# Homo sapiens COPG2 (Coatomer subunit gamma-2) (entries 1 to 273 of 820)

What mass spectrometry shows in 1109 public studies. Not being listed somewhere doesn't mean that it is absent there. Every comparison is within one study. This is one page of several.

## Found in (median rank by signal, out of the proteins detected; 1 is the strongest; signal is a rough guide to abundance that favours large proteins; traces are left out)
• middle temporal gyrus | #150 of 3200 (1 study)
• iPS cells | #280 of 3400 (5 studies, 260 to 970)
• sensorimotor cortex | #320 of 3200 (1 study)
• HMC3 cells | #560 of 8200 (1 study)
• BJ fibroblasts | #330 of 2500 (1 study)
• MAST109 cells | #630 of 8700 (1 study)
• gingival fibroblasts (Homo sapiens with Human alphaherpesvirus 1) | #540 of 5200 (1 study)
• Mast97 cells | #730 of 8700 (1 study)
• Burkitt lymphoma tumor | #560 of 4900 (1 study)
• KCNR cells | #800 of 8700 (1 study)
• patient-derived tumoroids | #710 of 6600 (1 study)
• RCC4 cells | #700 of 6300 (1 study)
• iPSC-derived neuronal cells | #780 of 7600 (1 study)
• GSC456 glioblastoma stem cells | #770 of 7000 (1 study)
• H9 embryonic stem cells | #640 of 4600 (1 study)
• A2780 cells | #850 of 7300 (3 studies, 680 to 2700)
• Flp-In 293 cells | #870 of 7700 (1 study)
• stool | #190 of 370 (1 study)
• embryonic stem cells | #860 of 7200 (5 studies, 780 to 1600)
• Ewing sarcoma xenograft tumors (Homo sapiens with Mus musculus) | #750 of 5600 (1 study)
• NB1 cells | #920 of 8300 (2 studies, 760 to 1100)
• RC-K8 cells | #900 of 7800 (1 study)
• MCF7-TR cells | #580 of 3100 (1 study)
• 1321N1 cells | #1100 of 11000 (1 study)
• retinal pigment epithelium | #880 of 7100 (1 study)
• trophectoderm-like cells | #1000 of 8600 (1 study)
• MCF7 and T47D cells | #940 of 7400 (1 study)
• LS180 cells | #1100 of 11000 (1 study)
• low-grade serous ovarian cancer cells | #650 of 3400 (1 study)
• SEM cells | #1000 of 8100 (1 study)
• differentiated neurons | #640 of 3200 (1 study)
• MDA-MB-231-LM2 cells | #870 of 5600 (1 study)
• PSN1 cells | #1100 of 8900 (1 study)
• differentiated neural progenitor cells | #900 of 5900 (1 study)
• UM-UC-3 cells | #750 of 4100 (2 studies, 480 to 1000)
• pluripotent stem cell-derived neurons | #750 of 4100 (1 study)
• A549 cells (Homo sapiens with Human adenovirus C serotype 5) | #880 of 5600 (1 study)
• iPSC-derived podocytes | #690 of 3400 (1 study)
• SH-SY5Y cells | #1000 of 7500 (13 studies, middle half 800 to 1300)
• intestinal epithelial cell monolayers | #880 of 5500 (1 study)
• HPAC cells | #940 of 6100 (1 study)
• monocytes (Homo sapiens with Zika virus) | #650 of 2800 (1 study)
• medulloblastoma tumor | #1100 of 8300 (1 study)
• KM12L4a cells | #930 of 5600 (1 study)
• SaOS-2 cells | #910 of 5400 (2 studies, 680 to 1100)
• induced pluripotent stem cells | #1000 of 7000 (20 studies, middle half 810 to 1400)
• BT-474 cells | #970 of 5800 (4 studies, 750 to 1900)
• Purkinje cells | #740 of 3400 (1 study)
• iPSC-derived neural cells | #1200 of 8300 (1 study)
• bone marrow mesenchymal stem cells | #940 of 5500 (2 studies, 290 to 1600)
• stem cell-derived cerebral organoids | #950 of 5600 (1 study)
• MDA-MB-468 cells | #960 of 5600 (5 studies, 690 to 1400)
• neural progenitor cells | #970 of 5700 (5 studies, 770 to 1600)
• Ewing sarcoma cells | #1100 of 7300 (1 study)
• peripheral blood AML blasts | #970 of 5500 (1 study)
• peripheral blood leukemia cells | #980 of 5600 (3 studies, 900 to 1200)
• LS1034 cells | #1200 of 7900 (1 study)
• head and neck squamous cell carcinoma tumor | #1300 of 9200 (1 study)
• Flp-In T-REx 293 cells | #1200 of 8300 (1 study)
• lentoid bodies | #1200 of 8700 (1 study)
• urothelial tumoroids | #830 of 3800 (1 study)
• Panc-1 cells | #1100 of 6600 (5 studies, 750 to 2500)
• NALM-6 cells | #1200 of 8100 (1 study)
• hESC-derived organoids | #1200 of 7200 (1 study)
• K562 cells | #1100 of 5900 (24 studies, middle half 720 to 1300)
• embryoid bodies | #1200 of 7200 (1 study)
• HCCLM3 cells | #1100 of 5800 (1 study)
• iPSC-derived cortical neurons | #1000 of 5500 (2 studies, 820 to 1200)
• medulloblastoma | #1200 of 7700 (2 studies, 1100 to 1300)
• iPSC-derived neurons | #1100 of 6800 (6 studies, 640 to 2000)
• QH cells | #830 of 3500 (1 study)
• cortical organoids | #970 of 4900 (4 studies, 820 to 1500)
• NCI-H660 cells | #1400 of 9500 (1 study)
• lymphoma cell lines | #1300 of 9100 (1 study)
• H1299 cells | #1200 of 7300 (3 studies, 980 to 2000)
• blood platelets | #800 of 3200 (3 studies, 460 to 1300)
• JJN-3 cells | #1300 of 8400 (1 study)
• cholangiocytes | #1200 of 7500 (1 study)
• T-REx-293 cells | #1200 of 7100 (2 studies, 670 to 1700)
• fibroblasts | #1200 of 6800 (5 studies, 1000 to 3200)
• Tig120 fibroblasts | #850 of 3500 (1 study)
• MDA-MB-435 cells | #650 of 2000 (1 study)
• ML-2 cells | #1100 of 5800 (1 study)
• cultured breast cell line | #1200 of 6900 (1 study)
• giant cell tumor of bone cells | #1200 of 7000 (1 study)
• placenta barrier model | #1200 of 7000 (1 study)
• induced neurons | #1100 of 5900 (5 studies, 830 to 1800)
• neural stem cell spheroids | #770 of 2600 (1 study)
• OKF6/TERT1 cells | #960 of 4100 (1 study)
• A549 cells (Homo sapiens with Influenza B virus) | #1100 of 5300 (1 study)
• bladder cancer cell lines | #1100 of 4900 (1 study)
• KM12 cells | #1100 of 5500 (2 studies, 980 to 1300)
• blood neutrophils | #970 of 3900 (8 studies, middle half 910 to 1700)
• testis | #970 of 3900 (2 studies, 830 to 1100)
• LM2 cells | #1300 of 7400 (1 study)
• urothelial cells | #1400 of 7500 (1 study)
• HFFF2 cells (Homo sapiens with Human betaherpesvirus 5) | #1300 of 6800 (1 study)
• iPSC-derived cardiac cells | #1300 of 6800 (1 study)
• brain organoids (Homo sapiens with Oropouche virus) | #1100 of 5200 (1 study)
• CD34+ hematopoietic stem/progenitor cells | #1300 of 7000 (1 study)
• organotypic epidermis | #1300 of 6700 (1 study)
• OCI-Ly1 cells | #1400 of 7900 (1 study)
• urothelial cells (Homo sapiens with BK polyomavirus) | #1400 of 7500 (1 study)
• melanoma | #1400 of 7300 (3 studies, 870 to 2900)
• cultured adipocytes | #1200 of 6000 (1 study)
• osteosarcoma cells | #1400 of 7100 (1 study)
• U1 cells (Homo sapiens with Human immunodeficiency virus 1) | #1300 of 6400 (1 study)
• peripheral blood mononuclear cells | #1300 of 6100 (4 studies, 1200 to 2600)
• NT2-D1 cells | #1100 of 4800 (1 study)
• RS4;11 cells | #1200 of 5800 (1 study)
• fibroblasts (Homo sapiens with Murine respirovirus) | #1400 of 7300 (1 study)
• fibroblasts (Homo sapiens with human cytomegalovirus) | #1300 of 6600 (1 study)
• HEK293 Flp-In cells | #1500 of 8400 (1 study)
• colorectal cancer organoids | #1300 of 6200 (3 studies, 530 to 1700)
• skin dermal-epidermal junction | #500 of 920 (1 study)
• NT2 cells | #1300 of 6100 (2 studies, 1100 to 1500)
• EOL-1 cells | #1300 of 5900 (1 study)
• neural stem cells | #1500 of 8400 (2 studies)
• cerebral organoids | #1200 of 5700 (8 studies, middle half 1100 to 1500)
• HEK293T cells (Homo sapiens with Severe acute respiratory syndrome coronavirus 2) | #1200 of 5200 (1 study)
• enteroids | #1300 of 6300 (1 study)
• LX-2 cells | #1400 of 7300 (2 studies, 1200 to 1600)
• placenta | #830 of 2500 (1 study)
• SW480 and SW620 cells | #1000 of 3700 (1 study)
• pancreas | #1300 of 6200 (3 studies, 710 to 2400)
• MOLT-4 cells | #1200 of 5600 (2 studies, 1200 to 1300)
• NCI-H929 cells | #1500 of 8500 (1 study)
• Merkel cell carcinoma xenograft tumor (Homo sapiens with Mus musculus) | #1700 of 11000 (1 study)
• MV4-11 cells | #1300 of 6300 (6 studies, 610 to 2000)
• OCI-AML5 cells | #1300 of 5900 (1 study)
• HMy2.C1R cells | #1500 of 7700 (1 study)
• U251 cells | #1200 of 5400 (3 studies, 1000 to 1600)
• pluripotent stem cells | #1300 of 5600 (1 study)
• A549-ACE2 cells | #1300 of 5700 (3 studies, 1000 to 2400)
• MFM223 and MDA-MB-231 cells | #1400 of 6900 (1 study)
• CD34+ bone marrow cells | #1100 of 4100 (1 study)
• A549-ACE2 cells (Homo sapiens with Severe acute respiratory syndrome coronavirus 2) | #1300 of 5700 (3 studies, 980 to 2400)
• DAOY cells | #1300 of 5900 (2 studies, 500 to 2100)
• neuroepithelial stem cells | #970 of 3200 (1 study)
• HFFF-TERT fibroblasts (Homo sapiens with human cytomegalovirus) | #1300 of 5800 (1 study)
• WaGa cells (Homo sapiens with Merkel cell polyomavirus) | #1100 of 4200 (1 study)
• urothelial tumor cells | #1100 of 3700 (1 study)
• N/TERT keratinocytes | #1200 of 4700 (1 study)
• AGS cells | #1300 of 5300 (3 studies, 780 to 1300)
• pancreatic stellate cells | #1100 of 4200 (1 study)
• SNU-C5 cells (Homo sapiens with Escherichia coli) | #1700 of 9100 (1 study)
• SNU-387 cells | #1400 of 6300 (2 studies, 990 to 1800)
• AC16 cells | #1400 of 6500 (2 studies, 770 to 2000)
• OCI-AML3 cells | #1200 of 4300 (3 studies, 1100 to 2500)
• H460 cells | #1400 of 6500 (1 study)
• SW1710 cells | #880 of 2500 (1 study)
• iPSC-derived dopaminergic neurons | #1700 of 8800 (1 study)
• HEK293T cells | #1300 of 5300 (45 studies, middle half 980 to 1700)
• iPSC-derived astrocytes (Homo sapiens with JC polyomavirus) | #1500 of 7600 (1 study)
• LNCaP AI cells | #1500 of 6700 (1 study)
• PNT1A cells | #1300 of 5300 (1 study)
• LGG275 astrocytoma cells | #1300 of 5300 (1 study)
• T24 cells | #1400 of 5700 (3 studies, 1100 to 1500)
• HT-29 cells | #1500 of 7100 (6 studies, 1100 to 2900)
• LN-229 cells | #960 of 2900 (1 study)
• LNCaP cells | #1400 of 6100 (6 studies, 810 to 2200)
• HEK293 cells | #1400 of 5700 (48 studies, middle half 990 to 1900)
• HUVEC-CS cells | #1400 of 5900 (1 study)
• DKFZ-BT40 cells | #1400 of 5600 (1 study)
• EA.hy926 cells | #1600 of 7900 (2 studies, 1400 to 1900)
• pancreatic neuroendocrine neoplasm | #1500 of 7000 (1 study)
• Mono-Mac-6 cells | #1400 of 6000 (1 study)
• SK-BR-3 cells | #1400 of 5700 (2 studies, 530 to 2200)
• pericytes | #1500 of 6500 (1 study)
• mammary xenograft tumor (Homo sapiens with Mus musculus) | #1700 of 8100 (1 study)
• HFFF2 cells | #1500 of 6700 (1 study)
• osteoblasts | #1600 of 7100 (1 study)
• fibroblasts (Homo sapiens with Human betaherpesvirus 5) | #1500 of 6900 (1 study)
• MM6 cells | #1400 of 5900 (1 study)
• A549 cells (Homo sapiens with Influenza A virus) | #1700 of 8600 (3 studies, 1100 to 1800)
• TT cells | #1700 of 8100 (1 study)
• cervical squamous cell carcinoma cells | #1500 of 6300 (1 study)
• pancreatic cancer cells | #1500 of 6300 (3 studies, 1400 to 1800)
• ME-1 cells | #1400 of 5800 (1 study)
• B-ALL cells | #810 of 1800 (1 study)
• nasal mucosa | #1200 of 4000 (1 study)
• RD cells | #1700 of 7700 (2 studies, 920 to 2400)
• retina | #1200 of 4100 (2 studies, 1200 to 1300)
• D283 Med cells | #1900 of 9600 (1 study)
• RT-112 cells | #970 of 2600 (1 study)
• renal proximal tubular epithelial cells (Homo sapiens with BK polyomavirus) | #1700 of 7500 (1 study)
• renal proximal tubular epithelial cells | #1700 of 7500 (1 study)
• triple-negative breast cancer cells | #910 of 2300 (1 study)
• LP-1 cells | #1700 of 8100 (1 study)
• SNU-C5 cells | #1700 of 8000 (1 study)
• COR-L24 cells | #1800 of 8500 (1 study)
• UPMM2 cells | #1000 of 3000 (1 study)
• mobilized peripheral blood CD34+ cells | #1800 of 8300 (1 study)
• mammary epithelial and breast cancer cell lines | #1300 of 4300 (1 study)
• liver sinusoidal endothelial cells | #1600 of 6800 (1 study)
• leukemic stem/progenitor cells | #1700 of 7800 (1 study)
• umbilical vein endothelial cells | #1500 of 5900 (3 studies, 960 to 2600)
• glioma stem cells | #1600 of 7000 (3 studies, 960 to 1800)
• OPM-2 cells | #1800 of 8100 (1 study)
• LUHMES cells | #1300 of 4700 (2 studies, 1300 to 1400)
• pleura | #1500 of 5500 (1 study)
• hepatic stellate cells | #1600 of 6400 (1 study)
• VM-Cub-1 cells | #970 of 2400 (1 study)
• SK-N-SH cells (Homo sapiens with Severe acute respiratory syndrome coronavirus 2) | #1300 of 4600 (1 study)
• CHME3 cells | #1200 of 3800 (1 study)
• TEX cells | #1600 of 6800 (1 study)
• BxPC-3 cells | #1200 of 3400 (2 studies, 1100 to 1200)
• dermal microvascular endothelial cells | #1600 of 6700 (2 studies, 1300 to 1900)
• iPSC-derived myoblasts | #1500 of 5700 (1 study)
• THP-1 macrophages (Homo sapiens with Vaccinia virus) | #1700 of 7200 (1 study)
• cultured cancer cells | #1800 of 8300 (1 study)
• SCC13 cells | #1300 of 4400 (1 study)
• H441 cells | #1700 of 7600 (3 studies, 1100 to 1800)
• A375 cells | #1600 of 6000 (13 studies, middle half 1400 to 1900)
• SW1463 cells | #1900 of 8600 (1 study)
• RPE1 cells | #1400 of 5100 (2 studies, 1200 to 1700)
• HFFF-TERT fibroblasts | #1700 of 6900 (2 studies, 1300 to 2000)
• MO3.13 cells | #900 of 2000 (3 studies, 810 to 1300)
• OECM-1 cells | #1700 of 6700 (1 study)
• nasal epithelium ALI culture (Homo sapiens with Severe acute respiratory syndrome coronavirus 2) | #1300 of 4300 (1 study)
• midbrain organoids | #1400 of 4400 (2 studies, 840 to 1900)
• sputum | #1000 of 2600 (1 study)
• cortical neurons | #950 of 2200 (1 study)
• U-87 MG cells | #1800 of 7400 (3 studies, 1700 to 2000)
• SNU-423 cells | #1700 of 6600 (1 study)
• PeTa cells | #1200 of 3700 (1 study)
• ovarian tumor | #1800 of 7300 (3 studies, 1000 to 2400)
• iPSC-derived cardioids | #1400 of 4600 (1 study)
• MCF-7 cells | #1400 of 4600 (30 studies, middle half 970 to 1600)
• DU145 cells | #1600 of 6200 (2 studies, 1500 to 1700)
• iPSC-derived midbrain progenitor cells | #1700 of 6700 (1 study)
• MDA-MB-231 cells | #1400 of 4700 (32 studies, middle half 1000 to 1900)
• Huh1 cells | #1600 of 5900 (2 studies, 870 to 2300)
• hTERT RPE-1 cells | #1800 of 7100 (3 studies, 1500 to 1800)
• ovarian carcinoma | #1400 of 4400 (1 study)
• ARPE-19 cells | #1700 of 6600 (2 studies, 1500 to 1900)
• SK-MEL-2 cells | #1700 of 6600 (1 study)
• HFFF-TERT fibroblasts (Homo sapiens with Vaccinia virus) | #1700 of 6900 (2 studies, 1400 to 2100)
• nasal epithelium ALI culture | #1400 of 4300 (1 study)
• SK-MEL-239 cells | #1400 of 4700 (1 study)
• intermediate monocytes | #1400 of 4100 (1 study)
• OCI-AML2 cells | #1500 of 5200 (2 studies, 1400 to 1700)
• bone marrow mesenchymal progenitor cells | #1200 of 3500 (1 study)
• UPMM3 cells | #1200 of 3200 (1 study)
• kidney tubular epithelial cells | #2000 of 9200 (1 study)
• lung tumor | #1600 of 5700 (4 studies, 1200 to 2400)
• SKM-1 cells | #1700 of 6000 (1 study)
• HBLAK cells | #1100 of 2400 (1 study)
• HL-60 cells | #1600 of 5500 (4 studies, 1000 to 2200)
• HEK293A cells | #1400 of 4400 (1 study)
• KM12SM cells | #1800 of 6700 (1 study)
• Ramos cells | #1600 of 5500 (4 studies, 960 to 2200)
• mesangial cells | #1800 of 6800 (1 study)
• SW1990 cells | #1800 of 7000 (1 study)
• glioblastoma cells | #1700 of 6400 (5 studies, 430 to 1900)
• cancer-associated fibroblasts | #1800 of 6700 (2 studies, 1400 to 2100)
• iPSC-derived retinal pigment epithelium | #1900 of 7600 (1 study)
• MEL202 R625G-DEG cells | #1900 of 7900 (1 study)
• tumor | #1700 of 6200 (1 study)
• Jurkat cells | #1700 of 5900 (16 studies, middle half 1400 to 1800)
• iPSC-derived cardiomyocyte differentiation culture | #1400 of 4400 (1 study)
• mesenchymal stem cells | #1500 of 4800 (4 studies, 1400 to 1700)
• SW620 cells | #1800 of 6500 (5 studies, 1300 to 3300)
• KBM-7 cells | #1900 of 7500 (1 study)
• astrocytes | #1400 of 4000 (3 studies, 910 to 2300)
• UT-7 cells | #1700 of 5900 (1 study)
• NCI-H1975 cells | #1600 of 5500 (2 studies, 1500 to 1700)
• A549-hACE2 cells (Homo sapiens with Severe acute respiratory syndrome coronavirus 2) | #1800 of 6700 (1 study)
• limbal epithelial stem cells | #1400 of 4100 (1 study)
• Panc 10.05 cells | #1600 of 5500 (1 study)
• NCI-H23 cells | #1600 of 5400 (2 studies, 1300 to 2000)
• MUTZ-3 cells | #1400 of 4200 (1 study)
• SK-MEL-28 cells | #2300 of 11000 (1 study)